Homo sapiens Putative caspase recruitment domain-containing protein 17P (CARD17P)

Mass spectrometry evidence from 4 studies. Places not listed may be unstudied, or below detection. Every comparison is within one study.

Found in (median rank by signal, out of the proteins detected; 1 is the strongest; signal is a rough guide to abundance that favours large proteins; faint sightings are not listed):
skin organoid epidermis; no. 3000 of 7100 (1 study)
head and neck squamous cell carcinoma tumor; no. 3800 of 9200 (1 study)

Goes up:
human pancreatic ductal adenocarcinoma cells; JWJ-01-306 (3 days) vs DMSO: 1.5× (n=3)

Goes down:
tissue-engineered human veins; reconditioning with whole blood vs decellularized: 1.5× (n=15)